## Proteome of resting naive CD4+ T cells from the spleens of young mice (1 to 383 of 3071)

Naive CD4+ T cells (CD62L-high, CD44-low, CD25-negative) were purified by magnetic separation from the spleens of 2-month-old female C57BL/6 mice. They were frozen directly, without culture or activation, and their whole-cell protein content was measured by label-free mass spectrometry. These cells are the young reference in a study of how the aged spleen affects T cell function.

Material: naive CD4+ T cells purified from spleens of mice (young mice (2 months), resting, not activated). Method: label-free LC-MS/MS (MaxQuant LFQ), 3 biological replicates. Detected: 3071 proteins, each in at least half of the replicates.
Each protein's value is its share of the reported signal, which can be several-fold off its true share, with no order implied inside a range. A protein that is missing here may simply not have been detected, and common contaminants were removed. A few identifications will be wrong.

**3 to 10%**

| gene name | name |
| --- | --- |
| Actg1 | Actin, cytoplasmic 2 |
| H1-2 | Histone H1.2 |
| H2bc12 | Histone H2B type 1-K |
| H3c2 | Histone H3.2 |
| H4c1 | Histone H4 |
| Hist2h2aa1 | Histone H2A type 2-A |

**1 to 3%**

| gene | protein |
| --- | --- |
| Coro1a | Coronin-1A |
| H1-4 | Histone H1.4 |
| Myh9 | Myosin-9 |

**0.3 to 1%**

| gene | protein |
| --- | --- |
| Actn1 | Alpha-actinin-1 |
| Anxa6 | Annexin A6 |
| Atp5f1a | ATP synthase F(1) complex subunit alpha, mitochondrial |
| Atp5f1b | ATP synthase F(1) complex catalytic subunit beta, mitochondrial |
| Cap1 | Adenylyl cyclase-associated protein 1 |
| Cfl1 | Cofilin-1 |
| Cotl1 | Coactosin-like protein |
| Eef1a1 | Elongation factor 1-alpha 1 |
| Eef2 | Elongation factor 2 |
| Eno1 | Alpha-enolase |
| Flna | Filamin-A |
| Gapdh | Glyceraldehyde-3-phosphate dehydrogenase |
| H1-1 | Histone H1.1 |
| H1-5 | Histone H1.5 |
| Hist1h2af | Histone H2A type 1-F |
| Hmgb1 | High mobility group protein B1 |
| Hmgb2 | High mobility group protein B2 |
| Hnrnpa2b1 | Heterogeneous nuclear ribonucleoproteins A2/B1 |
| Hnrnpa3 | Heterogeneous nuclear ribonucleoprotein A3 |
| Hnrnpk | Heterogeneous nuclear ribonucleoprotein K |
| Hnrnpu | Heterogeneous nuclear ribonucleoprotein U |
| Hsp90ab1 | Heat shock protein HSP 90-beta |
| Hspa8 | Heat shock cognate 71 kDa protein |
| Lcp1 | Plastin-2 |
| Ldha | L-lactate dehydrogenase A chain |
| Lmnb1 | Lamin-B1 |
| Mdh1 | Malate dehydrogenase, cytoplasmic |
| Msn | Moesin |
| Ncl | Nucleolin |
| Pfn1 | Profilin-1 |
| Pkm | Pyruvate kinase PKM |
| Ppia | Peptidyl-prolyl cis-trans isomerase A |
| Tmsb4x | Thymosin beta-4 |
| Tpm3-rs7 | Tropomyosin 3, related sequence 7 OS |
| Vim | Vimentin |
| Ywhaz | 14-3-3 protein zeta/delta |

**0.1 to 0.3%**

| symbol | description |
| --- | --- |
| Actr3 | Actin-related protein 3 |
| Ahcy | Adenosylhomocysteinase |
| Akr1b1 | Aldo-keto reductase family 1 member B1 |
| Aldoa | Fructose-bisphosphate aldolase A |
| Anp32a | Acidic leucine-rich nuclear phosphoprotein 32 family member A |
| Anxa2 | Annexin A2 |
| Arhgdia | Rho GDP-dissociation inhibitor 1 |
| Arhgdib | Rho GDP-dissociation inhibitor 2 |
| Arhgef1 | Rho guanine nucleotide exchange factor 1 |
| Arpc1b | Actin-related protein 2/3 complex subunit 1B |
| Arpc2 | Actin-related protein 2/3 complex subunit 2 |
| Calm3 | Calmodulin-3 |
| Calr | Calreticulin |
| Cct3 | T-complex protein 1 subunit gamma |
| Cltc | Clathrin heavy chain 1 |
| Ddx39b | Spliceosome RNA helicase Ddx39b |
| Ddx5 | Probable ATP-dependent RNA helicase DDX5 |
| Dhx9 | ATP-dependent RNA helicase A |
| Dsp | Desmoplakin |
| Eif4a1 | Eukaryotic initiation factor 4A-I |
| Ezr | Ezrin |
| Gimap4 | GTPase IMAP family member 4 |
| H1-3 | Histone H1.3 |
| H2ax | Histone H2AX |
| Hmgn2 | Non-histone chromosomal protein HMG-17 |
| Hnrnpa0 | Heterogeneous nuclear ribonucleoprotein A0 |
| Hnrnpa1 | Heterogeneous nuclear ribonucleoprotein A1 |
| Hnrnpc | Heterogeneous nuclear ribonucleoproteins C1/C2 |
| Hnrnpd | Heterogeneous nuclear ribonucleoprotein D0 |
| Hnrnpf | Heterogeneous nuclear ribonucleoprotein F |
| Hnrnpl | Heterogeneous nuclear ribonucleoprotein L |
| Hnrnpm | Heterogeneous nuclear ribonucleoprotein M |
| Hp1bp3 | Heterochromatin protein 1-binding protein 3 |
| Hsp90aa1 | Heat shock protein HSP 90-alpha |
| Hspd1 | 60 kDa heat shock protein, mitochondrial |
| Jup | Junction plakoglobin |
| Lbr | Delta(14)-sterol reductase LBR |
| Lsp1 | Lymphocyte-specific protein 1 |
| Lta4h | Leukotriene A-4 hydrolase |
| Macroh2a1 | Core histone macro-H2A.1 |
| Mdh2 | Malate dehydrogenase, mitochondrial |
| Myl6 | Myosin light polypeptide 6 |
| Nme1 | Nucleoside diphosphate kinase A |
| Nop56 | Nucleolar protein 56 |
| Npm1 | Nucleophosmin |
| Numa1 | Nuclear mitotic apparatus protein 1 |
| Pcbp1 | Poly(rC)-binding protein 1 |
| Pdia3 | Protein disulfide-isomerase A3 |
| Pgk1 | Phosphoglycerate kinase 1 |
| Prdx1 | Peroxiredoxin-1 |
| Psme1 | Proteasome activator complex subunit 1 |
| Psme2 | Proteasome activator complex subunit 2 |
| Ptbp1 | Polypyrimidine tract-binding protein 1 |
| Ptma | Prothymosin alpha |
| Ptprc | Receptor-type tyrosine-protein phosphatase C |
| Rac1 | Ras-related C3 botulinum toxin substrate 1 |
| Rack1 | Small ribosomal subunit protein RACK1 |
| Ran | GTP-binding nuclear protein Ran |
| Rcc2 | Protein RCC2 |
| Rpl13 | Large ribosomal subunit protein eL13 |
| Rpl3 | Large ribosomal subunit protein uL3 |
| Rpl4 | Large ribosomal subunit protein uL4 |
| Rpl6 | Large ribosomal subunit protein eL6 |
| Rpl7 | Large ribosomal subunit protein uL30 |
| Rpl8 | Large ribosomal subunit protein uL2 |
| Rps2 | Small ribosomal subunit protein uS5 |
| Rps27a | Ubiquitin-ribosomal protein eS31 fusion protein |
| Rps3 | Small ribosomal subunit protein uS3 |
| Rps3a | Small ribosomal subunit protein eS1 |
| Rps4x | Small ribosomal subunit protein eS4 |
| Rps7 | Small ribosomal subunit protein eS7 |
| Rps8 | Small ribosomal subunit protein eS8 |
| Samhd1 | Deoxynucleoside triphosphate triphosphohydrolase SAMHD1 |
| Sfpq | Splicing factor, proline- and glutamine-rich |
| Sh3bgrl3 | SH3 domain-binding glutamic acid-rich-like protein 3 |
| Slc25a4 | ADP/ATP translocase 1 |
| Slc25a5 | ADP/ATP translocase 2 |
| Sod1 | Superoxide dismutase [Cu-Zn] |
| Sptan1 | Spectrin alpha chain, non-erythrocytic 1 |
| Sptbn1 | Spectrin beta chain, non-erythrocytic 1 |
| Stat1 | Signal transducer and activator of transcription 1 |
| Tagln2 | Transgelin-2 |
| Taldo1 | Transaldolase |
| Tkt | Transketolase |
| Tln1 | Talin-1 |
| Tmsb10 | Thymosin beta-10 |
| Tuba1b | Tubulin alpha-1B chain |
| Tubb4b | Tubulin beta-4B chain |
| Uba1 | Ubiquitin-like modifier-activating enzyme 1 |
| Vcp | Transitional endoplasmic reticulum ATPase |
| Wdr1 | WD repeat-containing protein 1 |

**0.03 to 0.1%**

| gene | protein |
| --- | --- |
| Aak1 | AP2-associated protein kinase 1 |
| Abracl | Costars family protein ABRACL |
| Acaa2 | 3-ketoacyl-CoA thiolase, mitochondrial |
| Acat1 | Acetyl-CoA acetyltransferase, mitochondrial |
| Aco2 | Aconitate hydratase, mitochondrial |
| Actn4 | Alpha-actinin-4 |
| Actr2 | Actin-related protein 2 |
| Adh5 | Alcohol dehydrogenase class-3 |
| Alb | Albumin |
| Alyref | THO complex subunit 4 |
| Anxa5 | Annexin A5 |
| Arf1 | ADP-ribosylation factor 1 |
| Arhgap45 | Rho GTPase-activating protein 45 |
| Arpc3 | Actin-related protein 2/3 complex subunit 3 |
| Arpc4 | Actin-related protein 2/3 complex subunit 4 |
| Arpc5 | Actin-related protein 2/3 complex subunit 5 |
| Ass1 | Argininosuccinate synthase |
| Atic | Bifunctional purine biosynthesis protein ATIC |
| Atp1a1 | Sodium/potassium-transporting ATPase subunit alpha-1 |
| Atp5pd | ATP synthase peripheral stalk subunit d, mitochondrial |
| Atp5po | ATP synthase peripheral stalk subunit OSCP, mitochondrial |
| Bin2 | Bridging integrator 2 |
| Cand1 | Cullin-associated NEDD8-dissociated protein 1 |
| Capza1 | F-actin-capping protein subunit alpha-1 |
| Capzb | F-actin-capping protein subunit beta |
| Cbr1 | Carbonyl reductase [NADPH] 1 |
| Cbx3 | Chromobox protein homolog 3 |
| Cct2 | T-complex protein 1 subunit beta |
| Cct4 | T-complex protein 1 subunit delta |
| Cct5 | T-complex protein 1 subunit epsilon |
| Cct6a | T-complex protein 1 subunit zeta |
| Cct7 | T-complex protein 1 subunit eta |
| Cct8 | T-complex protein 1 subunit theta |
| Cd5 | T-cell surface glycoprotein CD5 |
| Cdc42 | Cell division control protein 42 homolog |
| Clic1 | Chloride intracellular channel protein 1 |
| Cnbp | CCHC-type zinc finger nucleic acid binding protein |
| Cnn2 | Calponin-2 |
| Crip1 | Cysteine-rich protein 1 |
| Crlf3 | Cytokine receptor-like factor 3 |
| Cs | Citrate synthase, mitochondrial |
| Cse1l | Exportin-2 |
| Dars1 | Aspartate--tRNA ligase, cytoplasmic |
| Ddx21 | Nucleolar RNA helicase 2 |
| Dhx15 | ATP-dependent RNA helicase DHX15 |
| Dkc1 | H/ACA ribonucleoprotein complex subunit DKC1 |
| Dld | Dihydrolipoyl dehydrogenase, mitochondrial |
| Dock2 | Dedicator of cytokinesis protein 2 |
| Dpysl2 | Dihydropyrimidinase-related protein 2 |
| Dync1h1 | Cytoplasmic dynein 1 heavy chain 1 |
| Eef1d | Elongation factor 1-delta |
| Eef1g | Elongation factor 1-gamma |
| Eftud2 | 116 kDa U5 small nuclear ribonucleoprotein component |
| Eif2s3x | Eukaryotic translation initiation factor 2 subunit 3, X-linked |
| Eif3a | Eukaryotic translation initiation factor 3 subunit A |
| Eif4a3 | Eukaryotic initiation factor 4A-III |
| Eif5a | Eukaryotic translation initiation factor 5A-1 |
| Elavl1 | ELAV-like protein 1 |
| Erh | Enhancer of rudimentary homolog |
| Esyt1 | Extended synaptotagmin-1 |
| Fasn | Fatty acid synthase |
| Fbl | rRNA 2'-O-methyltransferase fibrillarin |
| Fermt3 | Fermitin family homolog 3 |
| Ganab | Neutral alpha-glucosidase AB |
| Gdi2 | Rab GDP dissociation inhibitor beta |
| Glud1 | Glutamate dehydrogenase 1, mitochondrial |
| Gm7324 | RRM domain-containing protein OS |
| Gnai2 | Guanine nucleotide-binding protein G(i) subunit alpha-2 |
| Got2 | Aspartate aminotransferase, mitochondrial |
| Gpi | Glucose-6-phosphate isomerase |
| Gstp1 | Glutathione S-transferase P 1 |
| H2az2 | Histone H2A.V |
| H2bu2 | H2B.U histone 2 |
| Hadha | Trifunctional enzyme subunit alpha, mitochondrial |
| Hcls1 | Hematopoietic lineage cell-specific protein |
| Hdgf | Hepatoma-derived growth factor |
| Hk1 | Hexokinase-1 |
| Hnrnpab | Heterogeneous nuclear ribonucleoprotein A/B |
| Hnrnph1 | Heterogeneous nuclear ribonucleoprotein H |
| Hnrnpul2 | Heterogeneous nuclear ribonucleoprotein U-like protein 2 |
| Hspa1l | Heat shock 70 kDa protein 1-like |
| Hspa4 | Heat shock 70 kDa protein 4 |
| Hspa5 | Endoplasmic reticulum chaperone BiP |
| Hspa9 | Stress-70 protein, mitochondrial |
| Hspe1 | 10 kDa heat shock protein, mitochondrial |
| Idh2 | Isocitrate dehydrogenase [NADP], mitochondrial |
| Ifi47 | IRG-type G domain-containing protein OS |
| Il16 | Pro-interleukin-16 |
| Iqgap1 | Ras GTPase-activating-like protein IQGAP1 |
| Irag2 | Inositol 1,4,5-triphosphate receptor associated 2 |
| Khsrp | Far upstream element-binding protein 2 |
| Kpnb1 | Importin subunit beta-1 |
| Lasp1 | LIM and SH3 domain protein 1 |
| Lgals1 | Galectin-1 |
| Limd2 | LIM domain-containing protein 2 |
| Lmnb2 | Lamin-B2 |
| Matr3 | Matrin-3 |
| Mif | Macrophage migration inhibitory factor |
| Mybbp1a | Myb-binding protein 1A |
| Myl12b | Myosin regulatory light chain 12B |
| Nherf1 | Na(+)/H(+) exchange regulatory cofactor NHE-RF1 |
| Nme2 | Nucleoside diphosphate kinase B |
| Nono | Non-POU domain-containing octamer-binding protein |
| Nop58 | Nucleolar protein 58 |
| Nup205 | Nucleoporin 205 OS |
| Nup210 | Nuclear pore membrane glycoprotein 210 |
| P4hb | Protein disulfide-isomerase |
| Pa2g4 | Proliferation-associated protein 2G4 |
| Pabpc1 | Polyadenylate-binding protein 1 |
| Park7 | Parkinson disease protein 7 homolog |
| Pcbp2 | Poly(rC)-binding protein 2 |
| Pdcd4 | Programmed cell death protein 4 |
| Pdcd6ip | Programmed cell death 6-interacting protein |
| Pdlim1 | PDZ and LIM domain protein 1 |
| Pebp1 | Phosphatidylethanolamine-binding protein 1 |
| Pgam1 | Phosphoglycerate mutase 1 |
| Phb1 | Prohibitin 1 |
| Phb2 | Prohibitin-2 |
| Pik3r4 | Phosphoinositide 3-kinase regulatory subunit 4 |
| Plec | Plectin |
| Ppp1ca | Serine/threonine-protein phosphatase PP1-alpha catalytic subunit |
| Ppp2r1a | Serine/threonine-protein phosphatase 2A 65 kDa regulatory subunit A alpha isoform |
| Prdx2 | Peroxiredoxin-2 |
| Prdx6 | Peroxiredoxin-6 |
| Prpf19 | Pre-mRNA-processing factor 19 |
| Prpf8 | Pre-mRNA-processing-splicing factor 8 |
| Psma1 | Proteasome subunit alpha type-1 |
| Psma2 | Proteasome subunit alpha type-2 |
| Psma3 | Proteasome subunit alpha type-3 |
| Psma4 | Proteasome subunit alpha type-4 |
| Psma5 | Proteasome subunit alpha type-5 |
| Psma6 | Proteasome subunit alpha type-6 |
| Psma7 | Proteasome subunit alpha type-7 |
| Psmb10 | Proteasome subunit beta type-10 |
| Ptpn6 | Tyrosine-protein phosphatase non-receptor type 6 |
| Pygb | Glycogen phosphorylase, brain form |
| Pyhin1 | Pyrin and HIN domain-containing protein 1 |
| Rac2 | Ras-related C3 botulinum toxin substrate 2 |
| Raly | RNA-binding protein Raly |
| Rap1b | Ras-related protein Rap-1b |
| Rhoa | Transforming protein RhoA |
| Rhog | Rho-related GTP-binding protein RhoG |
| Rpl10 | Large ribosomal subunit protein uL16 |
| Rpl10a | Large ribosomal subunit protein uL1 |
| Rpl11 | Large ribosomal subunit protein uL5 |
| Rpl12 | Large ribosomal subunit protein uL11 |
| Rpl13a | Large ribosomal subunit protein uL13 |
| Rpl14 | Large ribosomal subunit protein eL14 |
| Rpl15 | Large ribosomal subunit protein eL15 |
| Rpl17 | Large ribosomal subunit protein uL22 |
| Rpl18 | Large ribosomal subunit protein eL18 |
| Rpl18a | Large ribosomal subunit protein eL20 |
| Rpl19 | Large ribosomal subunit protein eL19 |
| Rpl21 | Large ribosomal subunit protein eL21 |
| Rpl23 | Large ribosomal subunit protein uL14 |
| Rpl23a | Large ribosomal subunit protein uL23 |
| Rpl24 | Large ribosomal subunit protein eL24 |
| Rpl26 | Large ribosomal subunit protein uL24 |
| Rpl27 | Large ribosomal subunit protein eL27 |
| Rpl27a | Large ribosomal subunit protein uL15 |
| Rpl28 | Large ribosomal subunit protein eL28 |
| Rpl29 | Large ribosomal subunit protein eL29 |
| Rpl30 | Large ribosomal subunit protein eL30 |
| Rpl31 | Large ribosomal subunit protein eL31 |
| Rpl32 | Large ribosomal subunit protein eL32 |
| Rpl34 | Large ribosomal subunit protein eL34 |
| Rpl35a | Large ribosomal subunit protein eL33 |
| Rpl5 | Large ribosomal subunit protein uL18 |
| Rpl7a | Large ribosomal subunit protein eL8 |
| Rplp0 | Large ribosomal subunit protein uL10 |
| Rplp2 | Large ribosomal subunit protein P2 |
| Rps10 | Small ribosomal subunit protein eS10 |
| Rps11 | Small ribosomal subunit protein uS17 |
| Rps12 | Small ribosomal subunit protein eS12 |
| Rps13 | Small ribosomal subunit protein uS15 |
| Rps14 | Small ribosomal subunit protein uS11 |
| Rps16 | Small ribosomal subunit protein uS9 |
| Rps17 | Small ribosomal subunit protein eS17 |
| Rps18-ps6 | Ribosomal protein S18, pseudogene 6 OS |
| Rps19 | Small ribosomal subunit protein eS19 |
| Rps20 | Small ribosomal subunit protein uS10 |
| Rps23 | Small ribosomal subunit protein uS12 |
| Rps25 | Small ribosomal subunit protein eS25 |
| Rps26 | Small ribosomal subunit protein eS26 |
| Rps5 | Small ribosomal subunit protein uS7 |
| Rps6 | Small ribosomal subunit protein eS6 |
| Rps9 | Small ribosomal subunit protein uS4 |
| Rpsa | Small ribosomal subunit protein uS2 |
| RtcA | RNA 3'-terminal phosphate cyclase |
| Sarnp | SAP domain-containing ribonucleoprotein |
| Sdha | Succinate dehydrogenase [ubiquinone] flavoprotein subunit, mitochondrial |
| Septin1 | Septin-1 |
| Septin6 | Septin-6 |
| Septin7 | Septin-7 |
| Septin9 | Septin-9 |
| Serbp1 | SERPINE1 mRNA-binding protein 1 |
| Set | Protein SET |
| Sf3b1 | Splicing factor 3B subunit 1 |
| Sf3b2 | Splicing factor 3B subunit 2 |
| Sf3b3 | Splicing factor 3B subunit 3 |
| Sh3kbp1 | SH3 domain-containing kinase-binding protein 1 |
| Slc25a12 | Electrogenic aspartate/glutamate antiporter SLC25A12, mitochondrial |
| Slc7a5 | Large neutral amino acids transporter small subunit 1 |
| Snrnp200 | U5 small nuclear ribonucleoprotein 200 kDa helicase |
| Snrpd1 | Small nuclear ribonucleoprotein Sm D1 |
| Snrpd3 | Small nuclear ribonucleoprotein Sm D3 |
| Snu13 | NHP2-like protein 1 |
| Sp100 | Nuclear autoantigen Sp-100 |
| Sri | Sorcin |
| Srp72 | Signal recognition particle subunit SRP72 OS |
| Srsf1 | Serine/arginine-rich splicing factor 1 |
| Srsf2 | Serine/arginine-rich splicing factor 2 |
| Srsf3 | Serine/arginine-rich splicing factor 3 |
| Srsf7 | Serine/arginine-rich splicing factor 7 |
| Ssb | Lupus La protein homolog |
| Stam2 | Signal transducing adapter molecule 2 |
| Stip1 | Stress-induced-phosphoprotein 1 |
| Stk4 | Serine/threonine-protein kinase 4 |
| Sub1 | Activated RNA polymerase II transcriptional coactivator p15 |
| Sumo2 | Small ubiquitin-related modifier 2 |
| Sun2 | SUN domain-containing protein 2 |
| Syncrip | Heterogeneous nuclear ribonucleoprotein Q |
| Tap2 | Antigen peptide transporter 2 |
| Tapbp | Tapasin |
| Tardbp | TAR DNA-binding protein 43 |
| Tcof1 | Treacle protein |
| Tcp1 | T-complex protein 1 subunit alpha |
| Thy1 | Thy-1 membrane glycoprotein |
| Top2b | DNA topoisomerase 2-beta |
| Tpi1 | Triosephosphate isomerase |
| Tpr | Nucleoprotein TPR |
| Tpt1 | Translationally-controlled tumor protein |
| Trim28 | Transcription intermediary factor 1-beta |
| Tubb5 | Tubulin beta-5 chain |
| Tufm | Elongation factor Tu, mitochondrial |
| Twf2 | Twinfilin-2 |
| Txn | Thioredoxin |
| Ube2n | Ubiquitin-conjugating enzyme E2 N |
| Uqcrc1 | Cytochrome b-c1 complex subunit 1, mitochondrial |
| Uqcrc2 | Cytochrome b-c1 complex subunit 2, mitochondrial |
| Vasp | Vasodilator-stimulated phosphoprotein |
| Vdac1 | Non-selective voltage-gated ion channel VDAC1 |
| Vdac2 | Non-selective voltage-gated ion channel VDAC2 |
| Ywhab | 14-3-3 protein beta/alpha |
| Ywhae | 14-3-3 protein epsilon |
| Ywhah | 14-3-3 protein eta |
| Ywhaq | 14-3-3 protein theta |

Histones and H1 linker variants rank among the most abundant proteins, as expected for small quiescent lymphocytes with little cytoplasm. Next come leukocyte cytoskeletal proteins such as coronin-1A, plastin-2, moesin and Rho GDP-dissociation inhibitor 2, along with glycolytic enzymes.